Title: Hex3Cer 18:1;O2/24:1

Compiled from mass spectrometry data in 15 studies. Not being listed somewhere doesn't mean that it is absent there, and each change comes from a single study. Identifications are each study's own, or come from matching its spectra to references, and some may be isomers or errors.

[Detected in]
- blood plasma (Mus musculus); 4 studies
- blood plasma (Homo sapiens); 3 studies
- Angus cells (Canis lupus familiaris); 1 study
- Bliley cells (Canis lupus familiaris); 1 study
- CML6M cells (Canis lupus familiaris); 1 study
- CMT12 cells (Canis lupus familiaris); 1 study
- CMT27 cells (Canis lupus familiaris); 1 study
- CTAC cells (Canis lupus familiaris); 1 study
- D17 cells (Canis lupus familiaris); 1 study
- Den-HSA cells (Canis lupus familiaris); 1 study
- Nike cells (Canis lupus familiaris); 1 study
- SB cells (Canis lupus familiaris); 1 study
- Tyler1 cells (Canis lupus familiaris); 1 study
- Tyler2 cells (Canis lupus familiaris); 1 study
- subcutaneous adipose tissue (Homo sapiens); 1 study
- visceral adipose tissue (Homo sapiens); 1 study
- melanoma xenograft tumor (Homo sapiens with Mus musculus); 1 study
- A375 cells (Homo sapiens); 1 study
- feces (Homo sapiens); 1 study
- MIA PaCa-2 cells (Homo sapiens); 1 study
- blood (Homo sapiens); 1 study
- RCC4 cells (Homo sapiens); 1 study
- HT-1080 cells (Homo sapiens); 1 study
- heart (Mus musculus); 1 study
- heart ventricle (Mus musculus); 1 study

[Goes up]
- dnPI3K transgene (heterozygous) vs non-transgenic, males [ventricles of approximately 20-week-old male FVB/N mice]: 2.2× (n=10)

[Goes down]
- streptozotocin-induced diabetes (16 weeks) vs non-diabetic vehicle [blood plasma of adult male FVB/NJ mice]: 2× (n=6)